Arabidopsis thaliana NRPB2, DNA-directed RNA polymerase II subunit 2

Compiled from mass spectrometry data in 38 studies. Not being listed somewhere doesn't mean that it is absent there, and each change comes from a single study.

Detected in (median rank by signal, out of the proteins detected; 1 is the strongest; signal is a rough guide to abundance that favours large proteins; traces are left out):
* cultured cells  #1000 of 5100 (2 studies, 790 to 1300)
* root  #1800 of 6600 (5 studies, 1300 to 2800)
* embryo  #1100 of 1900 (1 study)
* cell suspension culture  #1900 of 4800 (1 study)
* whole plant  #1900 of 4600 (5 studies, 490 to 2800)
* leaf epidermis  #1800 of 3700 (1 study)
* mature pollen  #1800 of 3700 (1 study)
* seed  #2700 of 7800 (1 study)
* shoot  #2400 of 6000 (3 studies, 1900 to 3600)
* seedling  #2200 of 4900 (9 studies, middle half 1500 to 3000)
* leaf  #2200 of 3800 (2 studies, 2000 to 2300)
* leaf epidermis (Arabidopsis thaliana with Fusarium graminearum)  #2300 of 3600 (1 study)

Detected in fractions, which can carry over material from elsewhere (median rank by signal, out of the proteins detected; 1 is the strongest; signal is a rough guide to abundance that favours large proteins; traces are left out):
* leaf nuclei, nuclear extract  #110 of 1600 (1 study)
* inflorescence, nuclei-enriched extract  #230 of 3200 (1 study)
* cultured cells, clathrin-coated vesicles  #590 of 3400 (1 study)
* seed, polysomes  #900 of 5300 (1 study)
* seed, monosomes  #1100 of 6300 (1 study)

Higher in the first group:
* pNHP1 line vs wild type, in leaves of 28-day-old Arabidopsis thaliana plants: 4.7× (n=3)
* pNHP2 line vs wild type, in leaves of 28-day-old Arabidopsis thaliana plants: 5× (n=3)
* 72 h white light vs 0 h (etiolated), in whole seedlings of Arabidopsis thaliana Col-0 grown 3 days in the dark: 1.9× (n=3)
* 96 h white light vs 0 h (etiolated), in whole seedlings of Arabidopsis thaliana Col-0 grown 3 days in the dark: 2.7× (n=3)
* var1-1 mutant vs wild type, under cold stress at 12 °C, in whole Arabidopsis thaliana plants: 1.8× (n=3)

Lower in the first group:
* imbibed (48 h) vs after-ripened seeds, monosomal fraction, in seeds of Arabidopsis thaliana accession Cvi-0: 2× (n=3)
* carbon starvation vs control with carbon, in atg5 knockout, in Arabidopsis thaliana plants: 1.8× (n=4)
* carbon starvation vs control with carbon, in atg8 nine-gene mutant, in Arabidopsis thaliana plants: 1.7× (n=4)

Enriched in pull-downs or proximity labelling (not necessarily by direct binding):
* 3HA-FBW2 pull-down in ago1-27 mutant vs Col-0 control, in anti-HA immunoprecipitates from Arabidopsis thaliana seedlings: 6.4× (n=4)
* GFP-AGO1 pull-down vs Col-0 (no GFP) control pull-down, both after 1 h at 37°C, in anti-GFP pull-downs from Arabidopsis thaliana seedlings: 5.5× (n=4)
* TurboID-YFP-LTI6b pull-down vs untagged rhm1-1 background, in streptavidin pull-downs from biotin-treated rhm1-1 mutant seedlings expressing TurboID-YFP-LTI6b vs streptavidin pull-downs from biotin-treated rhm1-1 mutant seedlings without TurboID construct: 2.8× (n=3)
* CHR4 pull-down vs YFP alone, in GFP-trap pull-downs from nuclei of Arabidopsis thaliana shoot tissue: 3.2× (n=3)